Title: Protein composition of nuclei purified from adult mouse liver (1 to 276 of 2767)

Nuclei were purified from frozen livers of 3-month-old C57BL/6 mice by homogenisation in sucrose buffer and sedimentation through a dense sucrose cushion. This preparation was the starting material and reference for isolating pericentric heterochromatin, the satellite-repeat chromatin that forms chromocenters in mouse nuclei.

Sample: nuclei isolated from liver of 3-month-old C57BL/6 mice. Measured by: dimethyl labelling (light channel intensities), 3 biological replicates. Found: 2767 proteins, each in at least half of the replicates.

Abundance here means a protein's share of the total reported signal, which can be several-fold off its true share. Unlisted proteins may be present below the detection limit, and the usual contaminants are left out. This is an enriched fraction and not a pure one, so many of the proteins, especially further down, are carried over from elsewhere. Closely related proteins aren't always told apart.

rank	gene	amount (%)	detected_in	known_location
1	Hnrnpa2b1	4.9	3/3	nucleus and nucleoplasm
2	Lmna	2.8	3/3	nucleus and nucleoplasm
3	Hnrnpm	2.7	3/3	nucleus
4	Hnrnpa3	2	3/3	nucleus
5	Hnrnpl	1.7	3/3	
6	Hnrnpu	1.6	3/3	nucleus and chromosome
7	Hspa8	1.5	3/3	cytoplasm and melanosome
8	Hnrnpk	1.4	3/3	cytoplasm and nucleus
9	H2bc18/H2bc4/H2bc9/…	1.2	3/3	nucleus and chromosome
10	Sfpq	1.1	3/3	nucleus and cytoplasm
11	Tpr	1.1	3/3	nucleus and nuclear pore complex
12	Lmnb1	1.1	3/3	nucleus
13	Ddx5	0.98	3/3	nucleus and nucleolus
14	Matr3	0.92	3/3	nucleus
15	Ncl	0.91	3/3	nucleus and nucleolus
16	Lmnb2	0.89	3/3	nucleus
17	Nono	0.84	3/3	nucleus and nucleolus
18	Hnrnpd	0.76	3/3	nucleus and cytoplasm
19	Hnrnpa0	0.75	3/3	nucleus
20	Srsf1	0.75	3/3	cytoplasm and nucleus
21	Hnrnpul2	0.71	3/3	nucleus
22	Actg1	0.69	3/3	cytoplasm and cytoskeleton
23	Elavl1	0.69	3/3	cytoplasm and nucleus
24	Npm1	0.62	3/3	nucleus and nucleolus
25	H3-3a/H3-5	0.62	3/3	nucleus and chromosome
26	Prpf8	0.59	3/3	nucleus
27	Hnrnpab	0.58	3/3	nucleus and cytoplasm
28	Ptbp1	0.58	3/3	nucleus
29	Tardbp	0.57	3/3	nucleus and cytoplasm
30	Snrnp200	0.55	3/3	nucleus
31	Sf3b3	0.53	3/3	nucleus
32	Srsf7	0.53	3/3	nucleus and cytoplasm
33	Hnrnpf	0.51	3/3	nucleus and nucleoplasm
34	Hnrnpa1	0.51	3/3	nucleus and cytoplasm
35	Sf3b2	0.5	3/3	nucleus
36	Snrnp70	0.49	3/3	nucleus and nucleoplasm
37	Rbmxl1	0.48	3/3	nucleus
38	Srsf2	0.47	3/3	nucleus and nucleoplasm
39	Eif4a3	0.46	3/3	nucleus and cytoplasm
40	Eftud2	0.46	3/3	nucleus
41	Thrap3	0.45	3/3	nucleus and nucleoplasm
42	Sf3a1	0.45	3/3	nucleus
43	Srrt	0.44	3/3	nucleus and nucleoplasm
44	Ddx39b	0.43	3/3	nucleus and cytoplasm
45	Srsf3	0.42	3/3	nucleus and cytoplasm
46	H4c1	0.41	3/3	nucleus and chromosome
47	Sf3b1	0.4	3/3	nucleus
48	Srsf4	0.4	3/3	nucleus
49	Rps27a	0.38	3/3	cytoplasm and nucleus
50	Erh	0.37	3/3	nucleus
51	Ssb	0.37	3/3	nucleus
52	Son	0.36	3/3	nucleus
53	Gm6793	0.36	3/3	
54	Hnrnph2	0.35	3/3	nucleus and nucleoplasm
55	Hnrnpr	0.35	3/3	
56	Raly	0.35	3/3	nucleus
57	Prpf19	0.35	3/3	nucleus and nucleoplasm
58	Eef1a2	0.35	3/3	endoplasmic reticulum
59	Prpf40a	0.34	3/3	nucleus
60	P4hb	0.34	3/3	endoplasmic reticulum and melanosome
61	Tra2b	0.32	3/3	nucleus
62	Glud1	0.32	3/3	mitochondrion and endoplasmic reticulum
63	Hspa5	0.31	3/3	endoplasmic reticulum and melanosome
64	Srsf5	0.31	3/3	nucleus
65	Rbm14	0.3	3/3	nucleus and nucleolus
66	Ccar1	0.29	3/3	cytoplasm and perinuclear region
67	Srsf6	0.29	3/3	nucleus
68	Srrm2	0.29	3/3	nucleus
69	Atp5f1b	0.28	3/3	mitochondrion
70	Snrpd2	0.28	3/3	cytoplasm and cytosol
71	Snrpn/Snrpb	0.28	3/3	nucleus
72	Snrpg	0.27	3/3	cytoplasm and cytosol
73	Pnn	0.27	3/3	nucleus and cell junction
74	Smc3	0.27	3/3	nucleus and chromosome
75	Ilf3	0.26	3/3	nucleus and nucleolus
76	Numa1	0.25	3/3	nucleus and nucleoplasm
77	Ddx17	0.25	3/3	nucleus and nucleolus
78	Puf60	0.25	3/3	nucleus
79	Atp5f1a	0.25	3/3	mitochondrion and cell membrane
80	Eef1a1	0.24	3/3	cytoplasm and nucleus
81	Smc1a	0.24	3/3	nucleus and chromosome
82	Ddx46	0.24	3/3	nucleus and cajal body
83	Rbm25	0.23	3/3	nucleus and cytoplasm
84	Aldh2	0.23	3/3	mitochondrion
85	Rnps1	0.23	3/3	nucleus and cytoplasm
86	Hsp90b1	0.23	3/3	endoplasmic reticulum and sarcoplasmic reticulum lumen
87	A1cf	0.22	3/3	nucleus and endoplasmic reticulum
88	Acaa2	0.22	3/3	mitochondrion
89	Sf3a3	0.22	3/3	nucleus
90	Pdia3	0.22	3/3	endoplasmic reticulum and melanosome
91	Celf1	0.21	3/3	nucleus and cytoplasm
92	Ass1	0.21	3/3	cytoplasm and cytosol
93	H2ax	0.2	3/3	nucleus and chromosome
94	Mybbp1a	0.2	3/3	nucleus and nucleolus
95	Ugt2b17	0.2	3/3	endoplasmic reticulum
96	Khdrbs1	0.2	3/3	nucleus and cytoplasm
97	Bclaf1	0.2	3/3	cytoplasm and nucleus
98	Fabp1	0.2	3/3	cytoplasm
99	U2surp	0.19	3/3	nucleus
100	Ces1d	0.19	3/3	endoplasmic reticulum and cytoplasm
101	Ilf2	0.19	3/3	nucleus and nucleolus
102	Krt8	0.19	3/3	cytoplasm and nucleus
103	Ddx3x	0.17	3/3	cell membrane and nucleus
104	Ugt1a1	0.17	3/3	endoplasmic reticulum
105	Znf326	0.17	3/3	nucleus
106	Mocs3	0.17	3/3	cytoplasm and cytosol
107	U2af2	0.17	3/3	nucleus
108	Rbm39	0.16	3/3	nucleus
109	Rpl3	0.16	3/3	nucleus and nucleolus
110	Snrpa1	0.16	3/3	nucleus
111	Bhmt	0.16	3/3	cytoplasm and cytosol
112	Fbl	0.16	3/3	nucleus and nucleolus
113	Alb	0.16	3/3	secreted
114	Cyb5a	0.16	3/3	endoplasmic reticulum and microsome membrane
115	Snu13	0.15	3/3	nucleus and nucleolus
116	Polr2a	0.15	3/3	nucleus and cytoplasm
117	Cdc5l	0.15	3/3	nucleus and cytoplasm
118	Krt18	0.15	3/3	nucleus and cytoplasm
119	Rpl6	0.15	2/3	cytoplasm and cytosol
120	Pcbp1	0.15	3/3	nucleus and cytoplasm
121	Snrnp40	0.15	3/3	nucleus
122	Zfr	0.15	3/3	nucleus and cytoplasm
123	Kpnb1	0.15	3/3	cytoplasm and nucleus
124	Rpsa	0.14	3/3	cell membrane and cytoplasm
125	Snrpd1	0.14	3/3	cytoplasm and cytosol
126	Rpl7a	0.14	2/3	cytoplasm
127	Cat	0.14	3/3	peroxisome
128	Vim	0.14	3/3	cytoplasm and cytoskeleton
129	Snrpd3	0.14	3/3	cytoplasm and cytosol
130	Rps4x	0.13	3/3	cytoplasm and nucleus
131	Luc7l2	0.13	3/3	nucleus and nucleoplasm
132	Aldob	0.13	3/3	cytoplasm and cytosol
133	Safb	0.13	3/3	nucleus
134	Snrpa	0.13	3/3	nucleus
135	Ddx23	0.13	3/3	
136	Srsf10	0.13	3/3	nucleus
137	Vcp	0.12	3/3	cytoplasm and cytosol
138	Mthfd1	0.12	3/3	cytoplasm
139	Fus	0.12	3/3	nucleus
140	Ranbp2	0.12	3/3	nucleus and nuclear pore complex
141	Rps3a	0.12	3/3	cytoplasm and nucleus
142	Ruvbl2	0.12	3/3	nucleus and nucleoplasm
143	Hspd1	0.12	3/3	mitochondrion
144	Rps3	0.12	3/3	cytoplasm and nucleus
145	Syncrip	0.12	3/3	nucleus and nucleoplasm
146	Hmgcs2	0.12	3/3	mitochondrion
147	Sf3a2	0.11	3/3	nucleus
148	Gstm1	0.11	3/3	cytoplasm
149	Supt5h	0.11	3/3	nucleus
150	Bub3	0.11	3/3	nucleus and chromosome
151	Prpf4	0.11	3/3	nucleus
152	Rpl5	0.11	3/3	cytoplasm and nucleus
153	Hnrnph1	0.11	3/3	nucleus and nucleoplasm
154	Rpl18	0.11	2/3	cytoplasm and cytosol
155	Acat1	0.11	3/3	mitochondrion
156	Rplp0	0.11	3/3	nucleus and cytoplasm
157	Dhx15	0.11	3/3	nucleus and nucleolus
158	Arglu1	0.11	3/3	nucleus and chromosome
159	Rbbp4	0.11	3/3	nucleus and chromosome
160	Calr	0.11	3/3	endoplasmic reticulum and cytoplasm
161	Aldh1l1	0.11	3/3	cytoplasm and cytosol
162	Ruvbl1	0.11	3/3	nucleus and nucleoplasm
163	Alyref	0.11	3/3	nucleus and cytoplasm
164	Uox	0.11	3/3	peroxisome and mitochondrion
165	Tcerg1	0.11	3/3	nucleus
166	Sart1	0.1	3/3	nucleus
167	Hsd11b1	0.1	3/3	endoplasmic reticulum
168	Trim28	0.1	3/3	nucleus
169	Adh1	0.1	3/3	cytoplasm
170	Rbm17	0.1	3/3	nucleus
171	Taf15	0.1	3/3	
172	Hsp90ab1	0.1	3/3	cytoplasm and melanosome
173	Rpl19	0.1	2/3	cytoplasm
174	Cstf2	0.1	3/3	nucleus
175	Rps9	0.099	3/3	cytoplasm and nucleus
176	Nudt21	0.099	3/3	nucleus and cytoplasm
177	Acox1	0.099	3/3	peroxisome
178	Ehhadh	0.098	3/3	peroxisome
179	Cmas	0.098	3/3	nucleus
180	Rps18	0.097	3/3	cytoplasm
181	Nup98	0.097	3/3	nucleus and nuclear pore complex
182	Pa2g4	0.097	3/3	cytoplasm and nucleus
183	Rps11	0.096	3/3	cytoplasm and nucleus
184	Rpl23a	0.095	3/3	cytoplasm and nucleus
185	Rpl4	0.095	3/3	cytoplasm
186	Lmf1	0.094	3/3	endoplasmic reticulum
187	Cpsf2	0.094	3/3	nucleus
188	Rbm10	0.094	3/3	nucleus
189	Prpf6	0.094	3/3	nucleus and nucleoplasm
190	H2az2/H2az1	0.093	3/3	nucleus and chromosome
191	Rpl27	0.093	3/3	cytoplasm and cytosol
192	U2af1	0.093	3/3	nucleus
193	Otc	0.092	3/3	mitochondrion
194	Ahcy	0.092	3/3	cytoplasm and melanosome
195	Api5	0.092	3/3	nucleus and cytoplasm
196	Cherp	0.091	3/3	cytoplasm and perinuclear region
197	Myef2	0.091	3/3	nucleus
198	Rplp2	0.09	3/3	
199	Sf3b4	0.09	3/3	nucleus
200	Cpsf1	0.09	3/3	nucleus and nucleoplasm
201	Ptbp3	0.09	3/3	
202	Banf1	0.09	3/3	nucleus and chromosome
203	Smu1	0.089	3/3	cytoplasm and nucleus
204	Magoh	0.089	3/3	nucleus and cytoplasm
205	Rpl13	0.088	3/3	cytoplasm
206	Ywhae	0.088	3/3	nucleus and cytoplasm
207	Ces3a	0.088	3/3	endoplasmic reticulum
208	Cpsf6	0.087	3/3	nucleus and nucleoplasm
209	Ywhaz	0.086	3/3	cytoplasm and melanosome
210	Rpl7	0.085	2/3	cytoplasm
211	Rps8	0.084	2/3	cytoplasm and membrane
212	Gsta3	0.084	3/3	cytoplasm
213	Elavl4	0.083	2/3	cytoplasm and perikaryon
214	Mad1l1	0.083	3/3	nucleus and chromosome
215	Rps7	0.083	3/3	cytoplasm and cytoskeleton
216	Zc3h18	0.083	3/3	nucleus
217	Rpl28	0.083	2/3	cytoplasm
218	Cstf3	0.082	3/3	nucleus
219	Rpl13a	0.082	2/3	cytoplasm
220	Rpl15	0.082	3/3	cytoplasm
221	Snrpb2	0.082	3/3	nucleus
222	Rps16	0.081	3/3	cytoplasm and nucleus
223	Pabpc1	0.081	3/3	cytoplasm and stress granule
224	Pabpn1	0.08	3/3	cytoplasm and nucleus
225	Rpl10/Rpl10l	0.08	3/3	cytoplasm
226	Pc	0.08	3/3	mitochondrion
227	Snrpf	0.08	3/3	cytoplasm and cytosol
228	Ddx21	0.079	3/3	nucleus and nucleolus
229	Rpl35	0.079	2/3	cytoplasm
230	Fasn	0.079	3/3	cytoplasm and melanosome
231	Rprd1b	0.078	3/3	nucleus
232	Fubp3	0.078	3/3	
233	Rpl8	0.078	2/3	cytoplasm
234	Sympk	0.077	3/3	cytoplasm and cytoskeleton
235	Supt6h	0.077	3/3	nucleus
236	Got2	0.076	3/3	mitochondrion and cell membrane
237	Acsl1	0.076	3/3	mitochondrion and peroxisome
238	Pds5b	0.075	3/3	nucleus
239	Scp2	0.075	3/3	cytoplasm and peroxisome
240	Gm5478	0.074	3/3	
241	Rps2	0.074	3/3	cytoplasm and nucleus
242	Prpf31	0.074	3/3	nucleus and cajal body
243	Snd1	0.074	3/3	cytoplasm and nucleus
244	Cbx3	0.073	3/3	nucleus
245	Smarcc2	0.073	3/3	nucleus
246	Nop56	0.073	3/3	nucleus and nucleolus
247	Rps19	0.073	3/3	cytoplasm and nucleus
248	Ran	0.072	3/3	nucleus and cytoplasm
249	Srrm1	0.072	3/3	nucleus
250	Hnrnph3	0.072	3/3	
251	Glyr1	0.071	3/3	nucleus and chromosome
252	Sarnp	0.071	3/3	nucleus
253	Rpl26	0.071	2/3	cytoplasm
254	Htatsf1	0.071	3/3	nucleus and chromosome
255	Bcas2	0.071	3/3	nucleus and nucleolus
256	Rpl23	0.07	3/3	cytoplasm
257	Pspc1	0.07	3/3	nucleus and nucleolus
258	Nup93	0.069	3/3	nucleus and nuclear pore complex
259	Aldh1a1	0.069	3/3	cytoplasm and cytosol
260	Rbm47	0.069	3/3	nucleus and cytoplasm
261	Ptbp2	0.069	3/3	nucleus
262	Rack1	0.069	3/3	cell membrane and cytoplasm
263	Rae1	0.068	3/3	cytoplasm and nucleus
264	Prdx1	0.068	3/3	cytoplasm
265	Ik	0.068	3/3	nucleus and nucleoplasm
266	Sap18	0.067	3/3	nucleus and cytoplasm
267	Srsf9	0.067	3/3	nucleus
268	Nop58	0.067	3/3	nucleus and nucleolus
269	Ccar2	0.067	3/3	nucleus and cytoplasm
270	Dek	0.067	3/3	nucleus
271	Polr2e	0.066	3/3	nucleus and nucleolus
272	Rbm8a	0.066	3/3	nucleus and cytoplasm
273	Etfa	0.066	3/3	mitochondrion
274	Ftcd	0.065	3/3	cytoplasm and cytoskeleton
275	Hdac2	0.064	3/3	nucleus and cytoplasm
276	Ppib	0.064	3/3	endoplasmic reticulum and melanosome

RNA-binding hnRNPs, lamins, histones and spliceosome components make up most of the top of the list.